Cgref1 Cell growth regulator with EF hand domain protein 1, Mus musculus

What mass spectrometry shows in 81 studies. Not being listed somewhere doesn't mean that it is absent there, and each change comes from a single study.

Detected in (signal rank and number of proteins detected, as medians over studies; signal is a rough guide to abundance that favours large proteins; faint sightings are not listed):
• sublingual gland [rank 300 of 3900 (1 study)]
• cerebrospinal fluid [rank 270 of 1100 (7 studies, 170 to 430)]
• intestinal crypt (Paneth cell-enriched) [rank 270 of 1000 (1 study)]
• large intestine [rank 1300 of 7300 (1 study)]
• Paneth cells (Mus musculus with Salmonella enterica) [rank 1200 of 4600 (1 study)]
• calvarial osteoblasts [rank 1200 of 4800 (1 study)]
• blood serum [rank 540 of 950 (2 studies, 460 to 610)]
• kidney tubules [rank 1400 of 6100 (2 studies, 950 to 1800)]
• Paneth cells [rank 1200 of 4600 (1 study)]
• intestinal epithelial cells [rank 1700 of 7300 (1 study)]
• blood plasma [rank 830 of 1700 (2 studies, 660 to 1000)]
• cardiac outflow tract [rank 1900 of 6200 (1 study)]
• saliva [rank 1300 of 2700 (1 study)]
• intestine [rank 2100 of 7600 (3 studies, 1200 to 2400)]
• colon epithelium (Mus musculus with Citrobacter rodentium) [rank 2200 of 6300 (1 study)]
• proximal colon [rank 2200 of 5900 (1 study)]
• urine [rank 1400 of 2000 (1 study)]
• renal proximal tubule cells [rank 1400 of 2000 (1 study)]
• stomach [rank 2800 of 7700 (3 studies, 2500 to 5100)]
• small intestine [rank 2600 of 6000 (2 studies, 1100 to 4100)]
• kidney [rank 2600 of 5900 (14 studies, middle half 2100 to 3000)]
• colon [rank 3000 of 8200 (4 studies, 1900 to 4500)]
• intestinal organoids [rank 2700 of 5300 (2 studies, 2300 to 3100)]
• ileum [rank 2900 of 6100 (1 study)]
• colon epithelial cells [rank 3200 of 6800 (3 studies, 2100 to 3300)]
• distal colon [rank 3200 of 6000 (1 study)]
• cecum [rank 2900 of 4200 (1 study)]
• MutuDC cells [rank 3600 of 6400 (1 study)]
• dorsal root ganglion [rank 3900 of 7600 (2 studies, 3400 to 4500)]
• MIN6 cells [rank 4400 of 8300 (1 study)]
• embryonic fibroblasts [rank 4400 of 7700 (5 studies, 3000 to 5000)]
• brain [rank 4500 of 7900 (4 studies, 2500 to 5800)]
• liver [rank 4600 of 7700 (4 studies, 1100 to 6200)]
• skeletal muscle [rank 4600 of 7500 (2 studies, 3300 to 5900)]
• pancreatic cancer cells [rank 4700 of 7100 (1 study)]
• cortical neurons [rank 5500 of 8600 (1 study)]
• fibroblasts [rank 5300 of 7900 (1 study)]

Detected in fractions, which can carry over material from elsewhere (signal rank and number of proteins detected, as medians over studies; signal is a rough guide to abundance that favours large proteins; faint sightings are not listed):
• dermal fibroblasts, culture medium [rank 50 of 440 (1 study)]
• blood serum, VLDL [rank 130 of 960 (1 study)]
• blood serum, LDL [rank 98 of 400 (1 study)]
• 8661 pancreatic cancer cells, culture medium [rank 710 of 2600 (1 study)]
• kidney, nuclear extract [rank 2000 of 7200 (1 study)]

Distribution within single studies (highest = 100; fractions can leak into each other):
• intestinal crypt (Paneth cell-enriched) 100
• kidney 100, brain 52, liver 32
• kidney 100, large intestine 96, small intestine 90, stomach 40, down to subcutaneous white adipose tissue 9

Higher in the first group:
• HFpEF model (high-fat diet plus angiotensin II, vehicle) vs sham control on chow [blood plasma of aged female C57BL/6J mice]: 2.8x (n=6)
• insulin (10 nM, 6 h) vs untreated [conditioned serum-free medium of differentiated C2C12 myotubes]: 2.2x (n=5)
• CRM12 C. rodentium-attached cells (6 dpi) vs uninfected [EpCAM+ colonic epithelial cells sorted from distal colon of C57BL/6 mice]: 1.4x (n=3)
• high-fat diet-induced obesity vs chow-fed control [inguinal white adipose tissue of adult male C57BL/6J mice]: 4.7x (n=5)
• wild-type Citrobacter rodentium infection vs uninfected [intestinal epithelial cells isolated from the colon of mice]: 1.5x (n=2)
• differentiated enterocyte-like state (Wnt inhibition with IWP-2) vs crypt-like state (Wnt stimulation with CHIR99021) [mini-gut organoids grown from mouse Lgr5+ intestinal stem cells in Matrigel]: 3.5x (n=3)
• differentiated (Wnt inhibition, IWP-2) vs crypt-like (Wnt stimulation, CHIR99021) [mini-gut organoids grown in Matrigel from mouse Lgr5+ intestinal stem cells]: 3.5x (n=3)
• 4 weeks vs 1 week of age [kidney of C57BL/6J mice]: 1.6x (n=10)
• CDAHFD vs regular chow [liver of mice]: 4.2x (n=6)
• high-fat diet vs normal chow diet [liver of mice]: 1.6x (n=8)
• 14-week-old vs 4-week-old females [paw skin (dermis and epidermis) of C57BL/6J mice]: 4.9x (n=4)
• ERK inhibitor (24 h) vs DMSO [primary myoblasts isolated from mouse gastrocnemius muscle and expanded in culture]: 7.2x (n=3)
• proximal tubule megalin deletion vs Cre-negative control, before cardiac arrest and CPR [24 h urine collections from adult LRP2(fl/fl);apoE-Cre mice]: 3.6x (n=2)

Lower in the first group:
• trametinib plus nintedanib (3 days) vs untreated [secreted proteins in concentrated culture supernatant of mouse 9091 pancreatic cancer cells]: 4.4x (n=3)
• trametinib plus nintedanib (7 days) vs untreated [secreted proteins in concentrated culture supernatant of mouse 9091 pancreatic cancer cells]: 8.4x (n=3)
• H. pylori gavage (4 weeks) vs water gavage [serum of mice]: 1.6x (n=6)
• 4 weeks vs 1 week of age [brain of C57BL/6J mice]: 3.2x (n=9)
• treated vs untreated [distal colon of mice]: 2.4x (n=8)
• unilateral ureteral obstruction vs sham operation [kidney of adult mice]: quantified only in Sham (n=5)
• sepsis-associated acute kidney injury vs sepsis without kidney injury, both 24 h after LPS [kidney of adult male C57BL/6 mice]: 1.5x (n=6)
• CGI-58 ASO vs control ASO, both on CDAHFD [liver of mice fed a choline-deficient, L-amino acid-defined, high-fat diet]: 1.9x (n=6)
• 450 mOsm/l medium vs 350 mOsm/l control, both at 37 °C [quiescent primary lung fibroblasts from mice, grown to confluence in culture]: 1.6x (n=2)
• Tmed6 knockdown vs control [mouse MIN6 pancreatic beta-cells]: 1.6x (n=4)
• CpG vs mock [MutuDC dendritic cell line from mouse]: 2.2x (n=3)
• BB94 vs DMSO [conditioned medium of cultured pancreatic cancer cells derived from KPCP mouse tumors]: 1.8x (n=3)
• 24 h 2D culture of primary hepatocytes vs whole liver [primary hepatocytes isolated from liver of adult male C57BL/6NTac mice and 2D-cultured vs liver of adult male C57BL/6NTac mice]: quantified only in Liver (n=8)
• treated vs untreated [proximal colon of mice]: 1.6x (n=8)

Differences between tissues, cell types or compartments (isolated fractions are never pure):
• distal vs proximal colon epithelium [Mus musculus]: quantified only in proximal colon (n=4)
• crypt region (Paneth cell-enriched) vs smooth muscle [laser-capture microdissected regions of mouse small intestine]: quantified only in crypts Paneth (n=3)
• kidney vs brain [Mus musculus]: 1.9x higher (n=2)
• kidney vs liver, ZT4 [Mus musculus nuclear extract]: quantified only in Kidney ZT4 (n=3)
• kidney vs liver, ZT7 [Mus musculus nuclear extract]: quantified only in Kidney ZT7 (n=3)
• kidney vs liver, ZT10 [Mus musculus nuclear extract]: quantified only in Kidney ZT10 (n=3)
• Lgr5-high cells vs Lgr5-low cells [Mus musculus]: 1.7x lower (n=12)
• liver vs brain [Mus musculus]: 1.6x lower (n=2)

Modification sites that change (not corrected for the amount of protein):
• S165 O-GalNAc glycosylation (Q8R1U2): Galnt3 knockout vs wild type [submandibular gland of six-month-old female mice]: 3.1x higher (n=2)